## GART Trifunctional purine biosynthetic protein adenosine-3, Chlorocebus sabaeus [A0A0D9RBR7]

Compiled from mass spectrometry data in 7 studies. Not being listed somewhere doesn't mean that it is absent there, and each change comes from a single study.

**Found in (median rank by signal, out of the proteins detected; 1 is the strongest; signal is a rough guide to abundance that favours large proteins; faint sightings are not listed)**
Vero E6 cells (Chlorocebus sabaeus with Severe acute respiratory syndrome coronavirus 2)	#270 of 2900 (6 studies, 200 to 410)
COS-7 cells	#560 of 7900 (1 study)
Vero E6 cells	#450 of 5100 (2 studies, 290 to 620)